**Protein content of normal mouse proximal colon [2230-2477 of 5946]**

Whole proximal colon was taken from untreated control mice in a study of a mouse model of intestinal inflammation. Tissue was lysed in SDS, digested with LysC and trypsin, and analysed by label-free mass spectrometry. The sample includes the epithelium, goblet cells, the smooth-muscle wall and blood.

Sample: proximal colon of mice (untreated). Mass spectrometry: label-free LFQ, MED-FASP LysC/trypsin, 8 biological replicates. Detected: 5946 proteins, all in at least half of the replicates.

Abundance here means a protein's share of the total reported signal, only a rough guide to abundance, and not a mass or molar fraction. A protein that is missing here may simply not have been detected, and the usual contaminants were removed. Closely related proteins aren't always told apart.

2230. Stxbp3 (Syntaxin-binding protein 3); 50 ppm
2231. Mep1a (Meprin A subunit alpha); 50 ppm
2232. Cers2 (Ceramide synthase 2); 50 ppm
2233. Gpaa1 (GPI-anchor transamidase component GPAA1); 50 ppm
2234. Fam98b (Protein FAM98B); 49 ppm
2235. Bcl2l14 (Apoptosis facilitator Bcl-2-like protein 14); 49 ppm
2236. Ndufb1 (NADH dehydrogenase [ubiquinone] 1 beta subcomplex subunit 1); 49 ppm
2237. Rdh14 (Retinol dehydrogenase 14); 49 ppm
2238. Snx6 (Sorting nexin-6); 49 ppm
2239. Ncam1 (Neural cell adhesion molecule 1); 49 ppm
2240. Ppox (Protoporphyrinogen oxidase); 49 ppm
2241. Zmpste24 (CAAX prenyl protease 1 homolog); 49 ppm
2242. Slc9a1 (Sodium/hydrogen exchanger 1); 49 ppm
2243. Necap2 (Adaptin ear-binding coat-associated protein 2); 49 ppm
2244. Noxa1 (NADPH oxidase activator 1); 49 ppm
2245. Tmem205 (Transmembrane protein 205); 49 ppm
2246. Lpcat2 (Lysophosphatidylcholine acyltransferase 2); 49 ppm
2247. Tmem254 (Transmembrane protein 254); 49 ppm
2248. Keap1 (Kelch-like ECH-associated protein 1); 49 ppm
2249. Snrpf (Small nuclear ribonucleoprotein F); 49 ppm
2250. Ttc39a (Tetratricopeptide repeat protein 39A); 49 ppm
2251. Mgll (Monoglyceride lipase); 49 ppm
2252. Arpp19 (cAMP-regulated phosphoprotein 19); 49 ppm
2253. Nudt16 (U8 snoRNA-decapping enzyme); 49 ppm
2254. S100a13 (Protein S100-A13); 49 ppm
2255. Ppp2r5a (Serine/threonine-protein phosphatase 2A 56 kDa regulatory subunit alpha isoform); 49 ppm
2256. Luc7l3 (Luc7-like protein 3); 49 ppm
2257. Txndc17 (Thioredoxin domain-containing protein 17); 48 ppm
2258. Cryz (Quinone oxidoreductase); 48 ppm
2259. Rpl3l (Large ribosomal subunit protein uL3-like); 48 ppm
2260. Dtx3l (E3 ubiquitin-protein ligase DTX3L); 48 ppm
2261. Tmco1 (Calcium load-activated calcium channel); 48 ppm
2262. Ptp4a2 (Protein tyrosine phosphatase type IVA 2); 48 ppm
2263. Camsap3 (Calmodulin-regulated spectrin-associated protein 3); 48 ppm
2264. Lmf1 (Lipase maturation factor 1); 48 ppm
2265. Srpk1 (SRSF protein kinase 1); 48 ppm
2266. Iah1 (Isoamyl acetate-hydrolyzing esterase 1 homolog); 48 ppm
2267. Ubap2l (Ubiquitin-associated protein 2-like); 48 ppm
2268. Mrps27 (Small ribosomal subunit protein mS27); 48 ppm
2269. Atp6v1c1 (V-type proton ATPase subunit C 1); 48 ppm
2270. Tprn (Taperin); 48 ppm
2271. Ndufv3 (NADH:ubiquinone oxidoreductase core subunit V3); 47 ppm
2272. U2af1 (Splicing factor U2AF 35 kDa subunit); 47 ppm
2273. Bpnt2 (Golgi-resident adenosine 3',5'-bisphosphate 3'-phosphatase); 47 ppm
2274. Bcam (Basal cell adhesion molecule); 47 ppm
2275. Xpo5 (Exportin-5); 47 ppm
2276. Mrpl1 (Large ribosomal subunit protein uL1m); 47 ppm
2277. Prxl2b (Prostamide/prostaglandin F synthase); 47 ppm
2278. Rabggta (Geranylgeranyl transferase type-2 subunit alpha); 47 ppm
2279. Tmlhe (Trimethyllysine dioxygenase, mitochondrial); 47 ppm
2280. Ifitm3 (Interferon-induced transmembrane protein 3); 47 ppm
2281. Gsk3b (Glycogen synthase kinase-3 beta); 47 ppm
2282. Itga5 (Integrin alpha-5); 47 ppm
2283. Npm3 (Nucleoplasmin-3); 47 ppm
2284. Luzp1 (Leucine zipper protein 1); 47 ppm
2285. Lrrfip2 (Leucine-rich repeat flightless-interacting protein 2); 47 ppm
2286. Arih1 (E3 ubiquitin-protein ligase ARIH1); 47 ppm
2287. Ppp6c (Serine/threonine-protein phosphatase 6 catalytic subunit); 47 ppm
2288. Ppme1 (Protein phosphatase methylesterase 1); 47 ppm
2289. Mrpl19 (Large ribosomal subunit protein bL19m); 47 ppm
2290. Nutf2 (Nuclear transport factor 2); 47 ppm
2291. Surf1 (Surfeit locus protein 1); 47 ppm
2292. Selenof (Selenoprotein F); 47 ppm
2293. Heatr5b (HEAT repeat-containing protein 5B); 46 ppm
2294. Pkp4 (Plakophilin-4); 46 ppm
2295. Elmo3 (Engulfment and cell motility protein 3); 46 ppm
2296. Dap3 (Small ribosomal subunit protein mS29); 46 ppm
2297. H2ac20/Hist2h2aa1 (Histone H2A type 2-C); 46 ppm
2298. Dnajb4 (DnaJ homolog subfamily B member 4); 46 ppm
2299. Sephs1 (Selenide, water dikinase 1); 46 ppm
2300. Tom1l2 (TOM1-like protein 2); 46 ppm
2301. Eif1 (Eukaryotic translation initiation factor 1); 46 ppm
2302. Tomm7 (Mitochondrial import receptor subunit TOM7 homolog); 46 ppm
2303. Sigmar1 (Sigma non-opioid intracellular receptor 1); 46 ppm
2304. Mtnd1 (NADH-ubiquinone oxidoreductase chain 1); 46 ppm
2305. Nudcd1 (NudC domain-containing protein 1); 46 ppm
2306. Dync1li2 (Cytoplasmic dynein 1 light intermediate chain 2); 46 ppm
2307. Parp9 (Protein mono-ADP-ribosyltransferase PARP9); 46 ppm
2308. Ufm1 (Ubiquitin-fold modifier 1); 46 ppm
2309. Rpl39 (Large ribosomal subunit protein eL39); 46 ppm
2310. Hectd4 (HECT domain E3 ubiquitin protein ligase 4); 46 ppm
2311. Anp32e (Acidic leucine-rich nuclear phosphoprotein 32 family member E); 46 ppm
2312. Col1a1 (Collagen alpha-1(I) chain); 46 ppm
2313. Eps15 (Epidermal growth factor receptor substrate 15); 46 ppm
2314. Egfr (Epidermal growth factor receptor); 46 ppm
2315. Dapk3 (Death-associated protein kinase 3); 46 ppm
2316. Herc2 (E3 ubiquitin-protein ligase HERC2); 46 ppm
2317. Tram1 (Translocating chain-associated membrane protein 1); 46 ppm
2318. Rigi (Antiviral innate immune response receptor RIG-I); 46 ppm
2319. Lpcat3 (Lysophospholipid acyltransferase 5); 45 ppm
2320. Plvap (Plasmalemma vesicle-associated protein); 45 ppm
2321. Eef1e1 (Eukaryotic translation elongation factor 1 epsilon-1); 45 ppm
2322. Akr1e2 (1,5-anhydro-D-fructose reductase); 45 ppm
2323. Gmfb (Glia maturation factor beta); 45 ppm
2324. Skic2 (Superkiller complex protein 2); 45 ppm
2325. Ube3c (Ubiquitin-protein ligase E3C); 45 ppm
2326. Pnpla6 (Patatin-like phospholipase domain-containing protein 6); 45 ppm
2327. Lsm14a (Protein LSM14 homolog A); 45 ppm
2328. Dhodh (Dihydroorotate dehydrogenase (quinone), mitochondrial); 45 ppm
2329. Plrg1 (Pleiotropic regulator 1); 45 ppm
2330. Ptgis (Prostacyclin synthase); 45 ppm
2331. Celf1 (CUGBP Elav-like family member 1); 45 ppm
2332. Twf2 (Twinfilin-2); 45 ppm
2333. Ca12 (Carbonic anhydrase 12); 45 ppm
2334. Arl6ip1 (ADP-ribosylation factor-like protein 6-interacting protein 1); 45 ppm
2335. Lrpap1 (Alpha-2-macroglobulin receptor-associated protein); 45 ppm
2336. Gtf2i (General transcription factor II-I); 45 ppm
2337. Akap13 (A-kinase anchor protein 13); 44 ppm
2338. Ndufs6 (NADH dehydrogenase [ubiquinone] iron-sulfur protein 6, mitochondrial); 44 ppm
2339. Slc30a7 (Zinc transporter 7); 44 ppm
2340. Usp10 (Ubiquitin carboxyl-terminal hydrolase 10); 44 ppm
2341. Dpy30 (Protein dpy-30 homolog); 44 ppm
2342. Aarsd1 (Alanyl-tRNA editing protein Aarsd1); 44 ppm
2343. Vamp3 (Vesicle-associated membrane protein 3); 44 ppm
2344. Ubqln4 (Ubiquilin-4); 44 ppm
2345. Me1 (NADP-dependent malic enzyme); 44 ppm
2346. Dglucy (D-glutamate cyclase, mitochondrial); 44 ppm
2347. Dars2 (Aspartate--tRNA ligase, mitochondrial); 44 ppm
2348. Tomm22 (Mitochondrial import receptor subunit TOM22 homolog); 44 ppm
2349. Nup214 (Nuclear pore complex protein Nup214); 44 ppm
2350. Ufsp2 (Ufm1-specific protease 2); 44 ppm
2351. Cops6 (COP9 signalosome complex subunit 6); 44 ppm
2352. Ptrh2 (Peptidyl-tRNA hydrolase 2, mitochondrial); 44 ppm
2353. Dpp7 (Dipeptidyl peptidase 2); 44 ppm
2354. Mgat3 (Beta-1,4-mannosyl-glycoprotein 4-beta-N-acetylglucosaminyltransferase); 44 ppm
2355. Mrps23 (Small ribosomal subunit protein mS23); 44 ppm
2356. Stx12 (Syntaxin-12); 44 ppm
2357. Arhgef1 (Rho guanine nucleotide exchange factor 1); 44 ppm
2358. Anapc1 (Anaphase-promoting complex subunit 1); 44 ppm
2359. Mesd (LRP chaperone MESD); 44 ppm
2360. Smdt1 (Essential MCU regulator, mitochondrial); 44 ppm
2361. Dynll2 (Dynein light chain 2, cytoplasmic); 44 ppm
2362. Sephs2 (Selenide, water dikinase 2); 44 ppm
2363. Cul5 (Cullin-5); 44 ppm
2364. Ccz1 (Vacuolar fusion protein CCZ1 homolog); 44 ppm
2365. Snw1 (SNW domain-containing protein 1); 43 ppm
2366. Eefsec (Selenocysteine-specific elongation factor); 43 ppm
2367. Micos13 (MICOS complex subunit MIC13); 43 ppm
2368. Baz1b (Tyrosine-protein kinase BAZ1B); 43 ppm
2369. Ipo4 (Importin-4); 43 ppm
2370. Aqp1 (Aquaporin-1); 43 ppm
2371. Arhgap27 (Rho GTPase-activating protein 27); 43 ppm
2372. Ints3 (Integrator complex subunit 3); 43 ppm
2373. Mov10 (Putative helicase MOV-10); 43 ppm
2374. Usp47 (Ubiquitin carboxyl-terminal hydrolase 47); 43 ppm
2375. Rpl22l1 (Ribosomal protein eL22-like 1); 43 ppm
2376. Cav2 (Caveolin-2); 43 ppm
2377. Rbm15 (RNA-binding protein 15); 43 ppm
2378. St3gal6 (Type 2 lactosamine alpha-2,3-sialyltransferase); 43 ppm
2379. Mrpl23 (Large ribosomal subunit protein uL23m); 43 ppm
2380. Helz2 (3'-5' exoribonuclease HELZ2); 43 ppm
2381. Pspc1 (Paraspeckle component 1); 43 ppm
2382. Paox (Peroxisomal N(1)-acetyl-spermine/spermidine oxidase); 43 ppm
2383. Lrrfip1 (Leucine-rich repeat flightless-interacting protein 1); 43 ppm
2384. Ca9 (Carbonic anhydrase 9); 43 ppm
2385. Ralgapa2 (Ral GTPase-activating protein subunit alpha-2); 43 ppm
2386. Rexo2 (Oligoribonuclease, mitochondrial); 43 ppm
2387. Ubqln2 (Ubiquilin-2); 43 ppm
2388. Prps2 (Ribose-phosphate pyrophosphokinase 2); 43 ppm
2389. Cdipt (CDP-diacylglycerol--inositol 3-phosphatidyltransferase); 43 ppm
2390. Arhgdib (Rho GDP-dissociation inhibitor 2); 43 ppm
2391. Tmem102 (Transmembrane protein 102); 42 ppm
2392. Drg2 (Developmentally-regulated GTP-binding protein 2); 42 ppm
2393. Agrn (Agrin); 42 ppm
2394. Csnk2b (Casein kinase II subunit beta); 42 ppm
2395. Pkn1 (Serine/threonine-protein kinase N1); 42 ppm
2396. Rdx (Radixin); 42 ppm
2397. Ssh3 (Protein phosphatase Slingshot homolog 3); 42 ppm
2398. Uchl3/Uchl4 (Ubiquitin carboxyl-terminal hydrolase isozyme L3); 42 ppm
2399. Nup85 (Nuclear pore complex protein Nup85); 42 ppm
2400. Mical1 ([F-actin]-monooxygenase MICAL1); 42 ppm
2401. Thap4 (Peroxynitrite isomerase THAP4); 42 ppm
2402. Samd9l (Sterile alpha motif domain-containing protein 9-like); 42 ppm
2403. Rad21 (Double-strand-break repair protein rad21 homolog); 42 ppm
2404. Ap2s1 (AP-2 complex subunit sigma); 42 ppm
2405. Sympk (Symplekin); 42 ppm
2406. Nfkb2 (Nuclear factor NF-kappa-B p100 subunit); 42 ppm
2407. Trip11 (Thyroid hormone receptor interactor 11); 42 ppm
2408. Aldoc (Fructose-bisphosphate aldolase C); 42 ppm
2409. Dhrs7 (Dehydrogenase/reductase SDR family member 7); 42 ppm
2410. Smu1 (WD40 repeat-containing protein SMU1); 42 ppm
2411. Sts (Steryl-sulfatase); 42 ppm
2412. Metap1 (Methionine aminopeptidase 1); 42 ppm
2413. Sart1 (U4/U6.U5 tri-snRNP-associated protein 1); 42 ppm
2414. Ube2o ((E3-independent) E2 ubiquitin-conjugating enzyme UBE2O); 41 ppm
2415. Stx5 (Syntaxin-5); 41 ppm
2416. Ado (2-aminoethanethiol dioxygenase); 41 ppm
2417. Larp4b (La-related protein 4B); 41 ppm
2418. Supt6h (Transcription elongation factor SPT6); 41 ppm
2419. Eif2b1 (Translation initiation factor eIF2B subunit alpha); 41 ppm
2420. Fadd (FAS-associated death domain protein); 41 ppm
2421. Glyr1 (Cytokine-like nuclear factor N-PAC); 41 ppm
2422. Lactb2 (Endoribonuclease LACTB2); 41 ppm
2423. Fip1l1 (Pre-mRNA 3'-end-processing factor FIP1); 41 ppm
2424. Colgalt1 (Procollagen galactosyltransferase 1); 41 ppm
2425. Usp15 (Ubiquitin carboxyl-terminal hydrolase 15); 41 ppm
2426. Fkbp8 (Peptidyl-prolyl cis-trans isomerase FKBP8); 41 ppm
2427. Gapvd1 (GTPase-activating protein and VPS9 domain-containing protein 1); 41 ppm
2428. Col4a1 (Collagen alpha-1(IV) chain); 41 ppm
2429. Pxn (Paxillin); 41 ppm
2430. Edf1 (Endothelial differentiation-related factor 1); 41 ppm
2431. Rpa1 (Replication protein A 70 kDa DNA-binding subunit); 41 ppm
2432. Rbm8a (RNA-binding protein 8A); 41 ppm
2433. Siglec1 (Sialoadhesin); 41 ppm
2434. Vars2 (Valine--tRNA ligase, mitochondrial); 41 ppm
2435. Nmral1 (NmrA-like family domain-containing protein 1); 41 ppm
2436. Nub1 (NEDD8 ultimate buster 1); 41 ppm
2437. Csk (Tyrosine-protein kinase CSK); 41 ppm
2438. Irgq (Immunity-related GTPase family Q protein); 41 ppm
2439. Mtch1 (Mitochondrial carrier homolog 1); 41 ppm
2440. Adck5 (Uncharacterized aarF domain-containing protein kinase 5); 41 ppm
2441. Atxn2 (Ataxin-2); 41 ppm
2442. Kng1 (Kininogen-1); 41 ppm
2443. Cops5 (COP9 signalosome complex subunit 5); 41 ppm
2444. Cmpk2 (UMP-CMP kinase 2, mitochondrial); 41 ppm
2445. Nherf2 (Na(+)/H(+) exchange regulatory cofactor NHE-RF2); 41 ppm
2446. Cbr4 (3-oxoacyl-[acyl-carrier-protein] reductase); 41 ppm
2447. Exoc4 (Exocyst complex component 4); 41 ppm
2448. Cnp (2',3'-cyclic-nucleotide 3'-phosphodiesterase); 41 ppm
2449. Ppp4r3a (Serine/threonine-protein phosphatase 4 regulatory subunit 3A); 41 ppm
2450. Arfip2 (Arfaptin-2); 40 ppm
2451. Pak4 (Serine/threonine-protein kinase PAK 4); 40 ppm
2452. Fermt1 (Fermitin family homolog 1); 40 ppm
2453. Cyp20a1 (Cytochrome P450 20A1); 40 ppm
2454. Ppan (Suppressor of SWI4 1 homolog); 40 ppm
2455. Pik3r4 (Phosphoinositide 3-kinase regulatory subunit 4); 40 ppm
2456. Csnk1d (Casein kinase I isoform delta); 40 ppm
2457. Nbas (Neuroblastoma amplified sequence); 40 ppm
2458. Scyl2 (SCY1-like protein 2); 40 ppm
2459. Sema4b (Semaphorin-4B); 40 ppm
2460. Pik3c2a (Phosphatidylinositol 4-phosphate 3-kinase C2 domain-containing subunit alpha); 40 ppm
2461. Ostc (Oligosaccharyltransferase complex subunit OSTC); 40 ppm
2462. Rab35 (Ras-related protein Rab-35); 40 ppm
2463. Erlin1 (Erlin-1); 40 ppm
2464. Exosc6 (Exosome complex component MTR3); 40 ppm
2465. Hectd1 (E3 ubiquitin-protein ligase HECTD1); 40 ppm
2466. Rcn3 (Reticulocalbin-3); 40 ppm
2467. Sigirr (Single Ig IL-1-related receptor); 40 ppm
2468. Htra2 (Serine protease HTRA2, mitochondrial); 40 ppm
2469. Bcs1l (Mitochondrial chaperone BCS1); 40 ppm
2470. Prkab1 (5'-AMP-activated protein kinase subunit beta-1); 40 ppm
2471. Nxf1 (Nuclear RNA export factor 1); 40 ppm
2472. Ube3a (Ubiquitin-protein ligase E3A); 40 ppm
2473. Cdhr5 (Cadherin-related family member 5); 40 ppm
2474. Hnrnph3 (Heterogeneous nuclear ribonucleoprotein H3); 40 ppm
2475. Mbd2 (Methyl-CpG-binding domain protein 2); 40 ppm
2476. Anks4b (Ankyrin repeat and SAM domain-containing protein 4B); 40 ppm
2477. Tmem87a (Transmembrane protein 87A); 40 ppm